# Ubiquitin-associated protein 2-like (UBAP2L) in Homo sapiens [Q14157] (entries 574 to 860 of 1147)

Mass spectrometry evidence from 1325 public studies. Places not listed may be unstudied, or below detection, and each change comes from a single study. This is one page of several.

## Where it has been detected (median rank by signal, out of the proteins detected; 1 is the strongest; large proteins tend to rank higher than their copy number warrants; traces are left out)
* CaOV3 cells	#1500 of 5000 (1 study)
* colon	#1400 of 4400 (6 studies, 880 to 2600)
* myotubes	#1100 of 2500 (3 studies, 730 to 1700)
* hepatic progenitor cells	#1200 of 3400 (1 study)
* astrocytes	#1400 of 4000 (3 studies, 900 to 1400)
* 2102Ep cells	#1200 of 3200 (1 study)
* endometrial stromal cells	#770 of 1300 (1 study)
* hepatic stellate cells	#1700 of 6400 (1 study)
* Burkitt lymphoma tumor	#1500 of 4900 (1 study)
* triple-negative breast cancer cells	#1000 of 2300 (1 study)
* synovial membrane	#1800 of 7000 (1 study)
* gingival fibroblasts (Homo sapiens with Human alphaherpesvirus 1)	#1600 of 5200 (1 study)
* alveolar type 2 epithelial cells	#1100 of 2600 (1 study)
* CD3+ T cells	#1200 of 3100 (1 study)
* regulatory T cells	#1200 of 3100 (1 study)
* SNU-475 cells	#710 of 1000 (1 study)
* H460 cells	#1500 of 4800 (2 studies, 710 to 2300)
* blastocyst	#1700 of 5800 (1 study)
* intestine	#1000 of 2200 (1 study)
* esophageal epithelium	#1100 of 2500 (1 study)
* HepG2 cells	#1800 of 6200 (19 studies, middle half 1400 to 2000)
* jejunal enteroids	#1800 of 6700 (1 study)
* HSMM-C3 cells	#1400 of 4100 (1 study)
* enteroids	#1800 of 6300 (1 study)
* CD34+ bone marrow cells	#1400 of 4100 (1 study)
* UMRC-2 cells	#1100 of 2400 (1 study)
* brain organoids (Homo sapiens with Oropouche virus)	#1600 of 5200 (1 study)
* peripheral blood mononuclear cells	#1800 of 6100 (4 studies, 1400 to 2300)
* appendix	#1000 of 2000 (1 study)
* THP-1 macrophages (Homo sapiens with Vaccinia virus)	#2000 of 7200 (1 study)
* BT12 cells	#1100 of 2400 (1 study)
* thymus	#1300 of 3100 (1 study)
* oral squamous cell carcinoma	#1600 of 4600 (1 study)
* JSQ-3 cells	#1300 of 3300 (1 study)
* differentiated neurons	#1300 of 3200 (1 study)
* Huh7 cells (Homo sapiens with Poliovirus)	#1000 of 1800 (1 study)
* oral squamous cell carcinoma tissue	#980 of 1700 (1 study)
* CuFi-5 cells	#1400 of 3700 (1 study)
* lung tumor	#1600 of 4700 (5 studies, 780 to 3200)
* UPMD2 cells	#1400 of 3200 (1 study)
* iPSC-derived midbrain progenitor cells	#2000 of 6700 (1 study)
* MEG-01 cells	#2100 of 7300 (2 studies, 1700 to 2400)
* iPSC-derived dopaminergic neurons	#2300 of 8800 (1 study)
* prefrontal cortex	#2200 of 8500 (1 study)
* KM12SM cells	#2000 of 6700 (1 study)
* paraganglioma	#1400 of 3500 (1 study)
* cytotrophoblast progenitor cells	#1300 of 2900 (1 study)
* heart left ventricle	#1600 of 4300 (4 studies, 1000 to 3000)
* chronic lymphocytic leukemia cells	#1500 of 3800 (3 studies, 1200 to 1500)
* MUTZ-3 cells	#1600 of 4200 (1 study)
* glioblastoma tumor	#1400 of 3100 (1 study)
* choroid plexus organoids	#2000 of 6300 (1 study)
* patient-derived glioblastoma cells	#1600 of 4100 (1 study)
* brown adipocytes	#1400 of 3100 (1 study)
* CD8+ CAR-T cells	#2000 of 6400 (1 study)
* SiHa cells	#940 of 1400 (1 study)
* colon organoids	#1400 of 3300 (3 studies, 940 to 1400)
* skin	#1500 of 3700 (5 studies, 1000 to 2900)
* colorectal tumor	#1800 of 5100 (4 studies, 1700 to 2200)
* pancreas	#2000 of 6200 (3 studies, 1200 to 2100)
* epithelial cells	#1300 of 2900 (1 study)
* B cells	#1400 of 2900 (3 studies, 590 to 1700)
* pheochromocytoma cells	#1500 of 3600 (1 study)
* KM12C cells	#2100 of 6800 (1 study)
* monocyte-derived macrophages	#1800 of 5000 (8 studies, middle half 1400 to 2100)
* differentiated SH-SY5Y cells	#930 of 1300 (1 study)
* naive T cells	#1900 of 5400 (1 study)
* iPSC-derived cardiac cells	#2100 of 6800 (1 study)
* skeletal muscle	#1600 of 3700 (6 studies, 940 to 2100)
* intestinal epithelial cell monolayers	#1900 of 5500 (1 study)
* ReN-derived astrocytes	#1200 of 2300 (1 study)
* tumor-associated macrophages	#1800 of 4700 (2 studies, 1600 to 1900)
* SCC-25 cells	#1500 of 3300 (1 study)
* bone marrow plasma cells	#1800 of 4900 (2 studies, 1400 to 2300)
* honeycomb cyst airway	#1600 of 3500 (1 study)
* premotor cortex	#1600 of 3700 (1 study)
* middle temporal gyrus	#1500 of 3200 (1 study)
* bile duct	#1800 of 4600 (1 study)
* valve interstitial cells	#2300 of 7600 (1 study)
* Caco-2 cells	#1900 of 5200 (5 studies, 850 to 3600)
* iPSC-derived midbrain dopaminergic neurons	#2200 of 6800 (2 studies, 1700 to 2700)
* VL-17A cells	#2100 of 6100 (1 study)
* kidney cortex	#1800 of 4600 (2 studies)
* memory T cells	#2000 of 5500 (1 study)
* cerebral cortex	#2000 of 5600 (3 studies, 1600 to 4200)
* head and neck squamous cell carcinoma tumor	#2600 of 9200 (1 study)
* sensorimotor cortex	#1500 of 3200 (1 study)
* Huh7 cells (Homo sapiens with Dengue virus)	#1200 of 1800 (1 study)
* CD8+ T cell clones	#1400 of 2800 (1 study)
* stem cell-derived cardiomyocyte aggregates	#1700 of 4000 (1 study)
* right atrium	#2000 of 5200 (2 studies, 1800 to 2100)
* brain	#1900 of 5100 (3 studies, 1900 to 2200)
* skin tumor	#2200 of 6500 (1 study)
* prostate tumor orthograft (Homo sapiens with Mus musculus)	#1500 of 3000 (1 study)
* BPH1 cells	#1100 of 1600 (1 study)
* skin-derived mast cells	#1800 of 4100 (1 study)
* pancreatic tumor epithelium	#1600 of 3200 (1 study)
* OE19 cells	#1600 of 3200 (1 study)
* hippocampus	#1800 of 4100 (2 studies, 1700 to 2000)
* germinal vesicle oocytes	#2200 of 6000 (1 study)
* mobilized peripheral blood CD34+ cells	#2600 of 8300 (1 study)
* HBLAK cells	#1400 of 2400 (1 study)
* HSC-6 cells	#1600 of 3200 (1 study)
* epidermal keratinocytes	#1600 of 2900 (3 studies, 830 to 2300)
* umbilical cord blood	#1400 of 2200 (1 study)
* 92-1 cells	#1600 of 2900 (1 study)
* leukemic stem/progenitor cells	#2600 of 7800 (1 study)
* left atrium	#2100 of 5300 (1 study)
* adipocytes	#1600 of 3000 (1 study)
* left ventricle	#2100 of 5000 (5 studies, 1700 to 2600)
* low-density neutrophils	#1700 of 3200 (1 study)
* parietal cortex	#1800 of 3700 (1 study)
* liver metastasis	#2500 of 7000 (1 study)
* N/TERT-1 keratinocytes	#2500 of 6900 (1 study)
* LN-18 cells	#1400 of 2300 (1 study)
* kidney	#1800 of 3600 (4 studies, 700 to 2600)
* differentiated neural progenitor cells	#2300 of 5900 (1 study)
* ascending colon	#1400 of 2300 (1 study)
* dorsolateral prefrontal cortex	#1600 of 2800 (1 study)
* CHLA-266 cells	#1600 of 2700 (1 study)
* platelets	#1800 of 3500 (3 studies, 1200 to 2600)
* iPSC-derived macrophages	#2000 of 4500 (4 studies, 1300 to 2600)
* urinary bladder	#2100 of 4600 (1 study)
* uterine fluid	#1500 of 2400 (1 study)
* bronchoalveolar lavage fluid	#1400 of 2000 (1 study)
* substantia nigra	#2200 of 5000 (2 studies, 2100 to 2300)
* exocrine pancreas	#2400 of 5800 (2 studies, 2000 to 2800)
* amniotic fluid cells	#1600 of 2700 (1 study)
* IMR-90 cells	#2700 of 7500 (1 study)
* HepaRG cells	#1500 of 2200 (2 studies, 1400 to 1500)
* ACH-3P cells	#1600 of 2600 (1 study)
* pancreatic stellate cells	#2100 of 4200 (1 study)
* HFF cells infected with parasites (Toxoplasma gondii with Homo sapiens)	#2100 of 4000 (1 study)
* epidermis of skin equivalent	#2000 of 3700 (1 study)
* circulating osteoprogenitor cells	#1800 of 2900 (1 study)
* exocrine pancreas parenchyma	#1600 of 2500 (1 study)
* cerebellum	#2000 of 3800 (2 studies, 1900 to 2200)
* small airway	#1700 of 2600 (1 study)
* prostate cancer organoids	#2900 of 7100 (1 study)
* hepatocyte spheroids	#1900 of 3100 (1 study)
* colon mucosa	#2200 of 4200 (1 study)
* prostate	#2400 of 4700 (2 studies, 1800 to 2900)
* vertebra	#2600 of 5700 (1 study)
* teratoma	#2000 of 3400 (1 study)
* soleus muscle	#2400 of 4700 (2 studies, 2000 to 2800)
* myocardium	#1900 of 2800 (1 study)
* high-grade glioma	#2100 of 3500 (2 studies, 1000 to 3200)
* limbal epithelial stem cells	#2300 of 4100 (1 study)
* temporal lobe	#2200 of 3800 (1 study)
* liver	#2600 of 4900 (9 studies, middle half 1900 to 2800)
* OV231 cells	#3100 of 7200 (1 study)
* placental villi	#2100 of 3200 (1 study)
* AML blasts	#2800 of 5800 (2 studies, 1700 to 4000)
* temporal cortex	#2600 of 4800 (2 studies, 2400 to 2800)
* adrenal gland	#3000 of 6300 (3 studies, 2000 to 3500)
* ileum	#2200 of 3500 (1 study)
* Purkinje cells	#2200 of 3400 (1 study)
* placental villi (Homo sapiens with Zika virus)	#2200 of 3200 (1 study)
* 2-cell embryo	#3000 of 6100 (1 study)
* breast	#3100 of 6600 (2 studies, 1200 to 5000)
* occipital cortex	#2400 of 3800 (1 study)
* colon submucosa/wall	#2100 of 3000 (1 study)
* hepatocyte-like cells	#2200 of 3300 (1 study)
* frontal cortex	#2400 of 3900 (4 studies, 1400 to 3600)
* neutrophils	#2200 of 3200 (3 studies, 860 to 2700)
* blood neutrophils	#2500 of 4100 (5 studies, 2100 to 2800)
* intestinal organoid monolayers (Homo sapiens with microbial community)	#3100 of 6300 (1 study)
* MFM223 and MDA-MB-231 cells	#3300 of 6900 (1 study)
* colon goblet cells	#3300 of 6800 (1 study)
* colorectal adenoma	#2900 of 5200 (2 studies, 2200 to 3500)
* placenta barrier model	#3300 of 7000 (1 study)
* pancreatic stroma	#2900 of 5300 (1 study)
* 3D bone model	#2300 of 3300 (1 study)
* craniopharyngioma	#2400 of 3600 (1 study)
* jejunal mucosa	#3200 of 6400 (1 study)
* rectal cancer	#2600 of 4000 (1 study)
* carotid atherosclerotic plaque	#2700 of 4400 (1 study)
* SW1463 cells	#3800 of 8600 (1 study)
* lung adenocarcinoma cells	#3500 of 7100 (2 studies, 3400 to 3500)
* CD4+ CAR-T cells	#3000 of 5100 (1 study)
* transplanted colon organoids	#2900 of 4700 (1 study)
* jejunal enterocytes	#3400 of 6200 (1 study)
* hepatocytes	#3100 of 5100 (3 studies, 2000 to 3600)
* anterior lens capsule	#3300 of 5500 (1 study)
* liver spheroids	#3500 of 5900 (1 study)
* iPSC-derived cardioids	#3200 of 4600 (1 study)
* patient-derived tumoroids	#3900 of 6600 (1 study)
* interventricular septum	#3500 of 5400 (1 study)
* proximal tubular epithelial cells	#4000 of 6400 (1 study)
* cultured adipocytes	#3900 of 6000 (1 study)
* PEO1 cells	#4200 of 6300 (1 study)

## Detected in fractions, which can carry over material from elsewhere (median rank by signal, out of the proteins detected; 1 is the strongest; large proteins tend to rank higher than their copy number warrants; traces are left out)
* HEK293F cells, sucrose cushion pellet	#140 of 2000 (1 study)
* fibroblasts, organelles (Homo sapiens with Murine respirovirus)	#260 of 6700 (1 study)
* KU812 cells, RNA-binding proteome	#150 of 1400 (1 study)
* fibroblasts, organelles	#360 of 6700 (1 study)
* prefrontal cortex, extracellular vesicles	#130 of 820 (1 study)
* caudate nucleus, extracellular vesicles	#160 of 840 (1 study)
* U2OS cells, microtubule-enriched residue	#300 of 2800 (1 study)
* endothelial cell-pericyte junctions, cell-cell junctions	#150 of 630 (1 study)
* hippocampus, extracellular vesicles	#180 of 870 (1 study)
* BEAS-2B cells, nucleus	#410 of 3600 (1 study)
* HL-60 cells, SMA-resistant membranes	#270 of 1400 (1 study)
* K562 cells, NP-40-soluble fraction	#560 of 5400 (1 study)
* HL-60 cells, nucleus	#290 of 1300 (1 study)
* MDS-L cells, nucleus	#400 of 2400 (1 study)
* OE21 cells, culture medium	#280 of 1200 (1 study)
* HEK293 cells, exported nanoparticle-condensate complexes	#420 of 2500 (1 study)
* KG-1a cells, SMA-resistant membranes	#430 of 2700 (1 study)
* HEK293T cells, gel filtration complex fractions	#330 of 1500 (1 study)
* Huh7 cells, cytoplasm	#650 of 5700 (1 study)
* HEK293F cells, cytoplasm	#650 of 5700 (1 study)
* BLaER1 cells, chromatin	#610 of 4800 (1 study)
* P493-6 cells, membranes	#460 of 2700 (1 study)
* colorectal cancer cell lines, culture medium	#580 of 4100 (1 study)
* MDA-MB-231 cells, membranes	#600 of 4300 (1 study)
* A549 cells, nucleus	#360 of 1500 (1 study)
* fibroblasts, nucleus	#760 of 6600 (1 study)
* pancreatic cancer cell lines, culture medium	#620 of 4100 (1 study)
* lung cancer cell lines, culture medium	#620 of 4100 (1 study)
* HCT116 cells, membranes	#540 of 3100 (2 studies, 400 to 690)
* HEK293 cells, culture medium	#490 of 2500 (1 study)
* PC-3 cells, membranes	#660 of 4600 (1 study)
* fetal cortex cerebroids, soluble ECM fraction	#520 of 2800 (1 study)
* Jurkat cells, nucleus	#430 of 1900 (1 study)
* fibroblasts, nucleus (Homo sapiens with Murine respirovirus)	#820 of 6600 (1 study)
* HEK293F cells, cytosol	#540 of 2900 (1 study)
* cancer-associated fibroblasts, culture medium	#640 of 4100 (1 study)
* MDA-MB-231 cells, nucleus	#730 of 4600 (1 study)
* SK-BR-3 cells, membranes	#540 of 2500 (1 study)
* HCT116 cells, cytoplasm	#600 of 3000 (2 studies, 400 to 800)
* HepG2 cells, mitochondria	#460 of 1700 (1 study)
* HEK293 cells, soluble fraction	#760 of 4300 (1 study)
* HCT116 cells, nucleus	#630 of 2900 (2 studies, 360 to 900)
* BEAS-2B cells, cytoplasm	#730 of 3800 (1 study)
* naive pluripotent stem cells, chromatin	#900 of 5600 (1 study)
* HBEC34-KT cells, culture medium	#850 of 5000 (1 study)
* iPSC-derived cardiac fibroblast matrix, decellularized extracellular matrix	#960 of 5700 (1 study)
* HEK293 cells, cytosol	#760 of 3500 (1 study)
* SH-SY5Y cells, mitochondria	#700 of 3000 (1 study)
* HEK293 cells, Sarkosyl-soluble fraction	#750 of 3300 (1 study)
* HEK293F cells, microsomes	#790 of 3500 (1 study)
* KE-37 cells, centrosomes	#750 of 3000 (1 study)
* SHEP21N cells, membranes	#780 of 3200 (1 study)
* Huh7 cells, nucleus	#900 of 4200 (1 study)
* MDA-MB-231 cells, cytosol	#900 of 4200 (1 study)
* LS1034 cells, culture medium	#1100 of 5700 (1 study)
* HEK293 cells, nucleoplasm	#920 of 4000 (1 study)
* pancreatic cancer cell lines, cell surface	#880 of 3600 (1 study)
* PC-3 cells, extracellular vesicles	#900 of 3600 (1 study)
* angular gyrus, sarkosyl-insoluble fraction	#1300 of 7500 (1 study)
* foreskin fibroblasts, cytoplasm	#1200 of 5900 (1 study)
* HEK293T cells, microsomes	#1200 of 5600 (1 study)
* iPSC-derived astrocytes, culture medium	#890 of 3100 (1 study)
* AMO-1 cells, cell surface	#910 of 3300 (1 study)
* fibroblasts, cytosol	#1300 of 6100 (1 study)
* kidney organoids, cellular fraction	#1100 of 4100 (1 study)
* engineered vascular tissue, soluble extract	#1600 of 8100 (1 study)
* NGP cells, plasma membrane	#1400 of 5500 (1 study)
* hippocampus, lysis buffer extract	#1300 of 4300 (1 study)
* RPE1 cells, chromatin	#1300 of 4600 (1 study)
* HEK293F cells, nucleus	#1500 of 5100 (1 study)
* fibroblasts, cytosol (Homo sapiens with Murine respirovirus)	#1600 of 5900 (1 study)
* glioblastoma cells, mitochondria-associated membranes	#1800 of 7500 (1 study)
* IMR-90 cells, soluble fraction	#1800 of 7100 (1 study)
* engineered vascular tissue, ECM-enriched extract (guanidine)	#2200 of 7800 (1 study)

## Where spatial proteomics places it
* nucleus	U2OS cells, NCI-H1568 cells, NCI-H1975 cells, THP-1 cells

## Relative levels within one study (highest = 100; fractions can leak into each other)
* haematopoietic and lymphoid cancer cell lines 100, autonomic ganglia cancer cell lines 66, large intestine cancer cell lines 55, skin cancer cell lines 55, down to thyroid cancer cells 27
* HCC1599 cells 100, MDA-MB-231 cells 79, HCC2157 cells 77, BT-549 cells 73, down to SUM185PE cells 56
* hepatic stellate cells 100, liver sinusoidal endothelial cells 84, hepatocytes 22, Kupffer cells 11
* OCI-AML3 cells 100, OCI-AML5 cells 95, UT-7 cells 95, PLB-985 cells 92, down to HL-60 cells 34
* SH-4 cells 100, G-361 cells 78, A375 cells 75, SK-MEL-1 cells 63, down to SK-MEL-3 cells 49
* SK-BR-3 cells membranes 100, PNT2 cells membranes 28
* fractions of trophectoderm stem cells: whole 100, extracellular vesicles 5, nanovesicles 4
* vertebra 100, pelvis 45, skull 35
* SNU-182 cells 100, HuH-1 cells 90, PH5CH hepatocytes 82, Hep3B cells 81, down to HepG2 cells 47
* BLM cells 100, SK-MEL-147 cells 90, NCI-H1975 cells 87, NCI-H2030 cells 76, down to MCF7 cells 45
* PH5CH-LTm cells 100, PH5CM-LTb1 cells 97, SNU-182 cells 96, HuH-1 cells 87, down to HepG2 cells 45
* NCI-H1437 cells culture medium 100, NCI-H23 cells culture medium 99, NCI-H1975 cells culture medium 50
* PANC-1 and stellate cell co-culture 100, PANC-1 cells 92, pancreatic stellate cells 15
* fractions of HEK293T cells: whole 100, microsomes 72, REEP5-positive ER membrane vesicles 41
* fractions of HEK293T cells: whole 100, microsomes 56, SEC61b-positive ER membrane vesicles 39

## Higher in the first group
* primary B cells isolated from human peripheral blood and cultured; EBV infection (2 days) vs uninfected: 2.1× (n=3)
* primary B cells isolated from human peripheral blood and cultured; EBV infection (4 days) vs uninfected: 1.9× (n=3)
* primary B cells isolated from human peripheral blood and cultured; EBV infection (7 days) vs uninfected: 1.7× (n=3)
* primary B cells isolated from human peripheral blood and cultured; EBV infection (14 days) vs uninfected: 1.6× (n=3)
* primary B cells isolated from human peripheral blood and cultured; EBV infection (28 days) vs uninfected: 1.5× (n=3)
* surgically resected breast tissue from patients with triple-negative breast cancer; triple-negative breast tumor vs matched adjacent non-tumor tissue: 2× (n=9)